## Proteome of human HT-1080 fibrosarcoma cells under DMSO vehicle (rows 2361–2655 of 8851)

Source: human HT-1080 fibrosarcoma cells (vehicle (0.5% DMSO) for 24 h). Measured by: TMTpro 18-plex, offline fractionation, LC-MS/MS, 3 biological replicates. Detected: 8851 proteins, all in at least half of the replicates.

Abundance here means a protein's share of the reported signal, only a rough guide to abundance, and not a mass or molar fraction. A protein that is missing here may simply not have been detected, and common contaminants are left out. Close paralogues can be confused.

| Rank | Gene | Protein name | Share (ppm) |
| --- | --- | --- | --- |
| 2361 | FIS1 | Mitochondrial fission 1 protein | 70 |
| 2362 | RPP38 | Ribonuclease P protein subunit p38 | 70 |
| 2363 | GIT1 | ARF GTPase-activating protein GIT1 | 70 |
| 2364 | RAB31 | Ras-related protein Rab-31 | 70 |
| 2365 | GATAD2B | Transcriptional repressor p66-beta | 70 |
| 2366 | CBX1 | Chromobox protein homolog 1 | 70 |
| 2367 | USP36 | Ubiquitin carboxyl-terminal hydrolase 36 | 70 |
| 2368 | COG2 | Conserved oligomeric Golgi complex subunit 2 | 70 |
| 2369 | PDP1 | [Pyruvate dehydrogenase [acetyl-transferring]]-phosphatase 1, mitochondrial | 70 |
| 2370 | TIMM21 | Mitochondrial import inner membrane translocase subunit Tim21 | 70 |
| 2371 | ERCC6L | DNA excision repair protein ERCC-6-like | 70 |
| 2372 | NEFL | Neurofilament light polypeptide | 70 |
| 2373 | FKBP2 | Isoform of P26885, peptidylprolyl isomerase | 70 |
| 2374 | GDF15 | Growth/differentiation factor 15 | 70 |
| 2375 | RBM19 | Probable RNA-binding protein 19 | 70 |
| 2376 | DPP9 | Dipeptidyl peptidase 9 | 69 |
| 2377 | PPP1R13L | RelA-associated inhibitor | 69 |
| 2378 | ARHGEF7 | Rho guanine nucleotide exchange factor 7 | 69 |
| 2379 | PIP4K2B | Phosphatidylinositol 5-phosphate 4-kinase type-2 beta | 69 |
| 2380 | SLC29A1 | Equilibrative nucleoside transporter 1 | 69 |
| 2381 | UROD | Uroporphyrinogen decarboxylase | 69 |
| 2382 | OTUD4 | OTU domain-containing protein 4 | 69 |
| 2383 | PIBF1 | Progesterone-induced-blocking factor 1 | 69 |
| 2384 | MRPL58 | Large ribosomal subunit protein mL62 | 69 |
| 2385 | NAXE | NAD(P)H-hydrate epimerase | 69 |
| 2386 | ARMC6 | Armadillo repeat-containing protein 6 | 69 |
| 2387 | COG1 | Conserved oligomeric Golgi complex subunit 1 | 69 |
| 2388 | NEDD4 | E3 ubiquitin-protein ligase NEDD4 | 69 |
| 2389 | EXOSC3 | Exosome complex component RRP40 | 69 |
| 2390 | EMC10 | Isoform of Q5UCC4, ER membrane protein complex subunit 10 | 69 |
| 2391 | VPS35L | VPS35 endosomal protein-sorting factor-like | 69 |
| 2392 | KLC2 | Kinesin light chain 2 | 69 |
| 2393 | POGLUT1 | Protein O-glucosyltransferase 1 | 69 |
| 2394 | TIMM13 | Mitochondrial import inner membrane translocase subunit Tim13 | 69 |
| 2395 | STX18 | Syntaxin-18 | 69 |
| 2396 | TOR4A | Torsin-4A | 69 |
| 2397 | TRMT1 | tRNA (guanine(26)-N(2))-dimethyltransferase | 69 |
| 2398 | SUMF2 | Isoform of Q8NBJ7, Sulfatase modifying factor 2 | 68 |
| 2399 | DCTN3 | Dynactin subunit 3 | 68 |
| 2400 | CTDP1 | RNA polymerase II subunit A C-terminal domain phosphatase | 68 |
| 2401 | SPRYD4 | SPRY domain-containing protein 4 | 68 |
| 2402 | INTS4 | Isoform of Q96HW7, Integrator complex subunit 4 | 68 |
| 2403 | RAB27B | Ras-related protein Rab-27B | 68 |
| 2404 | PUS7 | Pseudouridylate synthase 7 homolog | 68 |
| 2405 | NPM3 | Nucleoplasmin-3 | 68 |
| 2406 | SUPV3L1 | ATP-dependent RNA helicase SUPV3L1, mitochondrial | 68 |
| 2407 | RIN1 | Ras and Rab interactor 1 | 68 |
| 2408 | NENF | Neudesin | 68 |
| 2409 | ACAA2 | 3-ketoacyl-CoA thiolase, mitochondrial | 68 |
| 2410 | ZFC3H1 | Zinc finger C3H1 domain-containing protein | 68 |
| 2411 | RDH14 | Retinol dehydrogenase 14 | 68 |
| 2412 | INCENP | Inner centromere protein | 68 |
| 2413 | METTL14 | N(6)-adenosine-methyltransferase non-catalytic subunit METTL14 | 68 |
| 2414 | NUP37 | Nucleoporin Nup37 | 68 |
| 2415 | GMDS | GDP-mannose 4,6 dehydratase | 68 |
| 2416 | UBE4A | Ubiquitin conjugation factor E4 A | 68 |
| 2417 | NT5C2 | Isoform of P49902, 5'-nucleotidase, cytosolic II | 68 |
| 2418 | NFU1 | NFU1 iron-sulfur cluster scaffold homolog, mitochondrial | 67 |
| 2419 | EXOSC5 | Exosome complex component RRP46 | 67 |
| 2420 | GCLM | Glutamate--cysteine ligase regulatory subunit | 67 |
| 2421 | ANTXR2 | Anthrax toxin receptor 2 | 67 |
| 2422 | STX12 | Syntaxin-12 | 67 |
| 2423 | PURB | Transcriptional regulator protein Pur-beta | 67 |
| 2424 | TNPO3 | Transportin-3 | 67 |
| 2425 | AKT1 | Isoform of P31749, non-specific serine/threonine protein kinase | 67 |
| 2426 | RIOX2 | Ribosomal oxygenase 2 | 67 |
| 2427 | LPP | Lipoma-preferred partner | 67 |
| 2428 | MRPL41 | Large ribosomal subunit protein mL41 | 67 |
| 2429 | ALG5 | Dolichyl-phosphate beta-glucosyltransferase | 67 |
| 2430 | EXOC2 | Exocyst complex component 2 | 67 |
| 2431 | MOV10 | Helicase MOV-10 | 67 |
| 2432 | LRWD1 | Leucine-rich repeat and WD repeat-containing protein 1 | 67 |
| 2433 | GPC1 | Glypican-1 | 67 |
| 2434 | CWF19L1 | CWF19-like protein 1 | 67 |
| 2435 | DGKA | Diacylglycerol kinase alpha | 67 |
| 2436 | PPIL3 | Peptidyl-prolyl cis-trans isomerase-like 3 | 67 |
| 2437 | MLH1 | DNA mismatch repair protein Mlh1 | 66 |
| 2438 | RBM15 | RNA-binding protein 15 | 66 |
| 2439 | RFT1 | Man(5)GlcNAc(2)-PP-dolichol translocation protein RFT1 | 66 |
| 2440 | GOLM1 | Golgi membrane protein 1 | 66 |
| 2441 | CARS2 | Probable cysteine--tRNA ligase, mitochondrial | 66 |
| 2442 | VAMP7 | Vesicle-associated membrane protein 7 | 66 |
| 2443 | CHTF18 | Isoform of Q8WVB6, Chromosome transmission fidelity factor 18 | 66 |
| 2444 | B4GALT1 | Beta-1,4-galactosyltransferase 1 | 66 |
| 2445 | TMEM87A | Isoform of Q8NBN3, Transmembrane protein 87A | 66 |
| 2446 | PLD3 | Isoform of Q8IV08, Phospholipase D family member 3 | 66 |
| 2447 | MORC3 | MORC family CW-type zinc finger protein 3 | 66 |
| 2448 | ELP3 | Elongator complex protein 3 | 66 |
| 2449 | CCZ1B | Vacuolar fusion protein CCZ1 homolog B | 66 |
| 2450 | SSR1 | Translocon-associated protein subunit alpha | 66 |
| 2451 | LSS | Lanosterol synthase | 66 |
| 2452 | CHAMP1 | Chromosome alignment-maintaining phosphoprotein 1 | 66 |
| 2453 | LAMC2 | Laminin subunit gamma-2 | 66 |
| 2454 | HMGN1 | Non-histone chromosomal protein HMG-14 | 66 |
| 2455 | JAM3 | Junctional adhesion molecule C | 66 |
| 2456 | VLDLR | Very low-density lipoprotein receptor | 66 |
| 2457 | BRD4 | Bromodomain-containing protein 4 | 66 |
| 2458 | AP2S1 | Isoform of P53680, AP complex subunit sigma | 66 |
| 2459 | RINT1 | RAD50-interacting protein 1 | 66 |
| 2460 | PIK3R1 | Phosphatidylinositol 3-kinase regulatory subunit alpha | 66 |
| 2461 | RARS2 | Isoform of Q5T160, arginine--tRNA ligase | 66 |
| 2462 | C11orf68 | UPF0696 protein C11orf68 | 66 |
| 2463 | TAGLN | Transgelin | 66 |
| 2464 | MPDU1 | Mannose-P-dolichol utilization defect 1 protein | 65 |
| 2465 | ATP6V1D | V-type proton ATPase subunit D | 65 |
| 2466 | ZW10 | Centromere/kinetochore protein zw10 homolog | 65 |
| 2467 | EXOSC2 | Exosome complex component RRP4 | 65 |
| 2468 | SPATS2 | Spermatogenesis-associated serine-rich protein 2 | 65 |
| 2469 | EXOSC4 | Exosome complex component RRP41 | 65 |
| 2470 | REPS1 | RalBP1-associated Eps domain-containing protein 1 | 65 |
| 2471 | PHIP | Isoform of Q8WWQ0, Pleckstrin homology domain interacting protein | 65 |
| 2472 | TAF15 | TATA-binding protein-associated factor 2N | 65 |
| 2473 | COX7A2 | Isoform of P14406, Cytochrome c oxidase subunit 7A2 | 65 |
| 2474 | CDC23 | Cell division cycle protein 23 homolog | 65 |
| 2475 | NDUFB3 | NADH dehydrogenase [ubiquinone] 1 beta subcomplex subunit 3 | 65 |
| 2476 | FAH | Fumarylacetoacetase | 65 |
| 2477 | MTCH1 | Mitochondrial carrier homolog 1 | 65 |
| 2478 | GK | Glycerol kinase | 65 |
| 2479 | NELFE | Negative elongation factor E | 65 |
| 2480 | IRF2BP1 | Interferon regulatory factor 2-binding protein 1 | 65 |
| 2481 | NDUFB1 | NADH dehydrogenase [ubiquinone] 1 beta subcomplex subunit 1 | 65 |
| 2482 | ARF5 | ADP-ribosylation factor 5 | 65 |
| 2483 | WDR82 | WD repeat-containing protein 82 | 65 |
| 2484 | GLB1 | Beta-galactosidase | 64 |
| 2485 | DOCK5 | Dedicator of cytokinesis protein 5 | 64 |
| 2486 | PLEKHA5 | Pleckstrin homology domain-containing family A member 5 | 64 |
| 2487 | NSUN5 | 28S rRNA (cytosine-C(5))-methyltransferase | 64 |
| 2488 | LIN7C | Protein lin-7 homolog C | 64 |
| 2489 | NDUFS8 | NADH dehydrogenase [ubiquinone] iron-sulfur protein 8, mitochondrial | 64 |
| 2490 | VAT1 | Synaptic vesicle membrane protein VAT-1 homolog | 64 |
| 2491 | ALDOC | Fructose-bisphosphate aldolase C | 64 |
| 2492 | CDC16 | Cell division cycle protein 16 homolog | 64 |
| 2493 | NSD2 | Histone-lysine N-methyltransferase NSD2 | 64 |
| 2494 | RRAGB | Ras-related GTP-binding protein B | 64 |
| 2495 | FLOT2 | Isoform of Q14254, Flotillin | 64 |
| 2496 | MARCKS | Myristoylated alanine-rich C-kinase substrate | 64 |
| 2497 | NOSIP | Nitric oxide synthase-interacting protein | 64 |
| 2498 | CALCOCO1 | Calcium-binding and coiled-coil domain-containing protein 1 | 64 |
| 2499 | NR2F2 | COUP transcription factor 2 | 64 |
| 2500 | PYCR1 | Pyrroline-5-carboxylate reductase 1, mitochondrial | 64 |
| 2501 | ENDOD1 | Endonuclease domain-containing 1 protein | 64 |
| 2502 | SRFBP1 | Serum response factor-binding protein 1 | 64 |
| 2503 | MET | Hepatocyte growth factor receptor | 64 |
| 2504 | VPS11 | Vacuolar protein sorting-associated protein 11 homolog | 64 |
| 2505 | LSM14A | Protein LSM14 homolog A | 64 |
| 2506 | INTS6 | Integrator complex subunit 6 | 64 |
| 2507 | CYB5B | Cytochrome b5 type B | 63 |
| 2508 | CDCP1 | CUB domain-containing protein 1 | 63 |
| 2509 | GABPA | GA-binding protein alpha chain | 63 |
| 2510 | MPHOSPH6 | M-phase phosphoprotein 6 | 63 |
| 2511 | OGFOD1 | Prolyl 3-hydroxylase OGFOD1 | 63 |
| 2512 | TBC1D9B | TBC1 domain family member 9B | 63 |
| 2513 | FASTKD5 | FAST kinase domain-containing protein 5, mitochondrial | 63 |
| 2514 | CDK2 | Cyclin-dependent kinase 2 | 63 |
| 2515 | PPP4R1 | Serine/threonine-protein phosphatase 4 regulatory subunit 1 | 63 |
| 2516 | KCNMA1 | Isoform of Q12791, Calcium-activated potassium channel subunit alpha-1 | 63 |
| 2517 | DYNC1LI2 | Cytoplasmic dynein 1 light intermediate chain 2 | 63 |
| 2518 | PPP2R5D | Serine/threonine-protein phosphatase 2A 56 kDa regulatory subunit delta isoform | 63 |
| 2519 | TRAPPC3 | Isoform of O43617, Trafficking protein particle complex subunit | 63 |
| 2520 | VIRMA | Protein virilizer homolog | 63 |
| 2521 | AASDHPPT | L-aminoadipate-semialdehyde dehydrogenase-phosphopantetheinyl transferase | 63 |
| 2522 | VCPIP1 | Deubiquitinating protein VCPIP1 | 63 |
| 2523 | EFEMP1 | EGF-containing fibulin-like extracellular matrix protein 1 | 63 |
| 2524 | C2orf49 | Ashwin | 63 |
| 2525 | OSBPL11 | Oxysterol-binding protein-related protein 11 | 63 |
| 2526 | AAMP | Isoform of Q13685, Angio associated migratory cell protein | 62 |
| 2527 | ESF1 | ESF1 homolog | 62 |
| 2528 | ANKRD17 | Ankyrin repeat domain-containing protein 17 | 62 |
| 2529 | RPAP1 | RNA polymerase II-associated protein 1 | 62 |
| 2530 | PHLDB1 | Pleckstrin homology-like domain family B member 1 | 62 |
| 2531 | THUMPD3 | tRNA (guanine(6)-N(2))-methyltransferase THUMP3 | 62 |
| 2532 | TERF2IP | Telomeric repeat-binding factor 2-interacting protein 1 | 62 |
| 2533 | LEO1 | RNA polymerase-associated protein LEO1 | 62 |
| 2534 | FXN | Frataxin, mitochondrial | 62 |
| 2535 | DPP7 | Dipeptidyl peptidase 2 | 62 |
| 2536 | DECR1 | 2,4-dienoyl-CoA reductase [(3E)-enoyl-CoA-producing], mitochondrial | 62 |
| 2537 | CTTNBP2NL | CTTNBP2 N-terminal-like protein | 62 |
| 2538 | GPT2 | Alanine aminotransferase 2 | 62 |
| 2539 | PRKAA1 | 5'-AMP-activated protein kinase catalytic subunit alpha-1 | 62 |
| 2540 | VPS4A | Vacuolar protein sorting-associated protein 4A | 62 |
| 2541 | PKN1 | Serine/threonine-protein kinase N1 | 62 |
| 2542 | POGLUT3 | Protein O-glucosyltransferase 3 | 62 |
| 2543 | MRPS16 | Small ribosomal subunit protein bS16m | 62 |
| 2544 | NT5DC2 | 5'-nucleotidase domain-containing protein 2 | 62 |
| 2545 | MRPL14 | Large ribosomal subunit protein uL14m | 62 |
| 2546 | PRCP | Lysosomal Pro-X carboxypeptidase | 62 |
| 2547 | PRRC2B | Protein PRRC2B | 62 |
| 2548 | EXOC5 | Isoform of O00471, Exocyst complex component 5 | 62 |
| 2549 | MRPS18A | Large ribosomal subunit protein mL66 | 62 |
| 2550 | RTF2 | Isoform of Q9BY42, Replication termination factor 2 | 62 |
| 2551 | CD55 | Complement decay-accelerating factor | 62 |
| 2552 | RPRD1B | Regulation of nuclear pre-mRNA domain-containing protein 1B | 62 |
| 2553 | NUMB | Protein numb homolog | 62 |
| 2554 | WRNIP1 | ATPase WRNIP1 | 62 |
| 2555 | KIF2C | Kinesin-like protein KIF2C | 62 |
| 2556 | MAN1B1 | Endoplasmic reticulum mannosyl-oligosaccharide 1,2-alpha-mannosidase | 62 |
| 2557 | CUTA | Protein CutA | 62 |
| 2558 | SMAD4 | Mothers against decapentaplegic homolog 4 | 61 |
| 2559 | AGO2 | Protein argonaute-2 | 61 |
| 2560 | DDRGK1 | DDRGK domain-containing protein 1 | 61 |
| 2561 | AP3M1 | AP-3 complex subunit mu-1 | 61 |
| 2562 | ATP2B4 | Plasma membrane calcium-transporting ATPase 4 | 61 |
| 2563 | SMG1 | Serine/threonine-protein kinase SMG1 | 61 |
| 2564 | DDX49 | Probable ATP-dependent RNA helicase DDX49 | 61 |
| 2565 | SLU7 | Pre-mRNA-splicing factor SLU7 | 61 |
| 2566 | FAM114A2 | Protein FAM114A2 | 61 |
| 2567 | DNPH1 | Isoform of O43598, 2'-deoxynucleoside 5'-phosphate N-hydrolase 1 | 61 |
| 2568 | SBNO1 | Protein strawberry notch homolog 1 | 61 |
| 2569 | CCDC9 | Isoform of Q9Y3X0, Coiled-coil domain containing 9 | 61 |
| 2570 | COG3 | Conserved oligomeric Golgi complex subunit 3 | 61 |
| 2571 | PAFAH1B3 | Platelet-activating factor acetylhydrolase IB subunit alpha1 | 61 |
| 2572 | YAP1 | Transcriptional coactivator YAP1 | 61 |
| 2573 | ADAM9 | Disintegrin and metalloproteinase domain-containing protein 9 | 61 |
| 2574 | PARG | Poly(ADP-ribose) glycohydrolase | 61 |
| 2575 | SMC6 | Structural maintenance of chromosomes protein 6 | 61 |
| 2576 | YBX3 | Y-box-binding protein 3 | 61 |
| 2577 | CLPTM1 | Putative lipid scramblase CLPTM1 | 61 |
| 2578 | CHUK | Inhibitor of nuclear factor kappa-B kinase subunit alpha | 61 |
| 2579 | UBR1 | E3 ubiquitin-protein ligase UBR1 | 61 |
| 2580 | NELFCD | Isoform of Q8IXH7, Negative elongation factor complex member C/D | 61 |
| 2581 | HIP1R | Huntingtin-interacting protein 1-related protein | 61 |
| 2582 | GLYR1 | Cytokine-like nuclear factor N-PAC | 60 |
| 2583 | SLC25A10 | Mitochondrial dicarboxylate carrier | 60 |
| 2584 | SEPHS1 | Selenide, water dikinase 1 | 60 |
| 2585 | BUD23 | 18S rRNA (guanine-N(7))-methyltransferase | 60 |
| 2586 | MED23 | Isoform of Q9ULK4, Mediator of RNA polymerase II transcription subunit 23 | 60 |
| 2587 | HSP90AB4P | Putative heat shock protein HSP 90-beta 4 | 60 |
| 2588 | PVR | Isoform of P15151, PVR cell adhesion molecule | 60 |
| 2589 | SMNDC1 | Survival of motor neuron-related-splicing factor 30 | 60 |
| 2590 | MICALL1 | Isoform of Q8N3F8, MICAL like 1 | 60 |
| 2591 | OTULIN | Ubiquitin thioesterase otulin | 60 |
| 2592 | ZC3H11A | Zinc finger CCCH domain-containing protein 11A | 60 |
| 2593 | POFUT2 | GDP-fucose protein O-fucosyltransferase 2 | 60 |
| 2594 | STAG1 | Cohesin subunit SA-1 | 60 |
| 2595 | JPT2 | Jupiter microtubule associated homolog 2 | 60 |
| 2596 | TUBB2A | Tubulin beta-2A chain | 60 |
| 2597 | CYB5R1 | NADH-cytochrome b5 reductase 1 | 60 |
| 2598 | NCAPG2 | Condensin-2 complex subunit G2 | 60 |
| 2599 | JMJD1C | Probable JmjC domain-containing histone demethylation protein 2C | 60 |
| 2600 | ELOVL1 | Very long chain fatty acid elongase 1 | 60 |
| 2601 | PANK4 | 4'-phosphopantetheine phosphatase | 60 |
| 2602 | APP | Amyloid-beta precursor protein | 60 |
| 2603 | TIMM8A | Mitochondrial import inner membrane translocase subunit Tim8 A | 60 |
| 2604 | CHML | Rab proteins geranylgeranyltransferase component A 2 | 60 |
| 2605 | MYH14 | Myosin-14 | 60 |
| 2606 | TSC2 | Isoform of P49815, TSC complex subunit 2 | 59 |
| 2607 | GGCT | Gamma-glutamylcyclotransferase | 59 |
| 2608 | RBM27 | RNA-binding protein 27 | 59 |
| 2609 | BCL10 | B-cell lymphoma/leukemia 10 | 59 |
| 2610 | SCAMP1 | Secretory carrier-associated membrane protein 1 | 59 |
| 2611 | UCK2 | Uridine-cytidine kinase 2 | 59 |
| 2612 | ATP6V0A1 | V-type proton ATPase 116 kDa subunit a 1 | 59 |
| 2613 | CHD1L | Chromodomain-helicase-DNA-binding protein 1-like | 59 |
| 2614 | NOA1 | Nitric oxide-associated protein 1 | 59 |
| 2615 | NUP35 | Nucleoporin NUP35 | 59 |
| 2616 | VPS33A | Vacuolar protein sorting-associated protein 33A | 59 |
| 2617 | TBC1D4 | TBC1 domain family member 4 | 59 |
| 2618 | ACOX1 | Peroxisomal acyl-coenzyme A oxidase 1 | 59 |
| 2619 | HEATR3 | HEAT repeat-containing protein 3 | 59 |
| 2620 | CDK6 | Cyclin-dependent kinase 6 | 59 |
| 2621 | PLXNA2 | Plexin-A2 | 59 |
| 2622 | ARMC10 | Armadillo repeat-containing protein 10 | 59 |
| 2623 | TNRC6B | Trinucleotide repeat-containing gene 6B protein | 59 |
| 2624 | TRIR | Telomerase RNA component interacting RNase | 59 |
| 2625 | DDR2 | Discoidin domain-containing receptor 2 | 59 |
| 2626 | ARHGAP18 | Rho GTPase-activating protein 18 | 59 |
| 2627 | NDUFS4 | NADH dehydrogenase [ubiquinone] iron-sulfur protein 4, mitochondrial | 59 |
| 2628 | NEU1 | Sialidase-1 | 59 |
| 2629 | KDM5D | Lysine-specific demethylase 5D | 59 |
| 2630 | NME7 | Nucleoside diphosphate kinase homolog 7 | 59 |
| 2631 | STK10 | Serine/threonine-protein kinase 10 | 59 |
| 2632 | CC2D1B | Coiled-coil and C2 domain-containing protein 1B | 59 |
| 2633 | ASCC2 | Activating signal cointegrator 1 complex subunit 2 | 59 |
| 2634 | WDR5 | WD repeat-containing protein 5 | 59 |
| 2635 | TKFC | Triokinase/FMN cyclase | 59 |
| 2636 | RPP40 | Ribonuclease P protein subunit p40 | 59 |
| 2637 | TRAPPC8 | Trafficking protein particle complex subunit 8 | 59 |
| 2638 | PRMT3 | Protein arginine N-methyltransferase 3 | 59 |
| 2639 | RRM2B | Ribonucleoside-diphosphate reductase subunit M2 B | 59 |
| 2640 | EML3 | Isoform of Q32P44, EMAP like 3 | 59 |
| 2641 | SMARCE1 | SWI/SNF-related matrix-associated actin-dependent regulator of chromatin subfamily E member 1 | 59 |
| 2642 | VPS53 | Vacuolar protein sorting-associated protein 53 homolog | 59 |
| 2643 | SHCBP1 | SHC SH2 domain-binding protein 1 | 59 |
| 2644 | XPC | DNA repair protein complementing XP-C cells | 58 |
| 2645 | COL4A2 | Collagen alpha-2(IV) chain | 58 |
| 2646 | IMP3 | U3 small nucleolar ribonucleoprotein protein IMP3 | 58 |
| 2647 | RMND1 | Isoform of Q9NWS8, Required for meiotic nuclear division 1 homolog | 58 |
| 2648 | PSMF1 | Proteasome inhibitor PI31 subunit | 58 |
| 2649 | MORF4L1 | Isoform of Q9UBU8, Mortality factor 4 like 1 | 58 |
| 2650 | XPO6 | Exportin-6 | 58 |
| 2651 | RPF1 | Ribosome production factor 1 | 58 |
| 2652 | PSPH | Phosphoserine phosphatase | 58 |
| 2653 | KIF23 | Isoform of Q02241, Kinesin-like protein | 58 |
| 2654 | BAZ2A | Bromodomain adjacent to zinc finger domain protein 2A | 58 |
| 2655 | ATP5MG | ATP synthase F(0) complex subunit g, mitochondrial | 58 |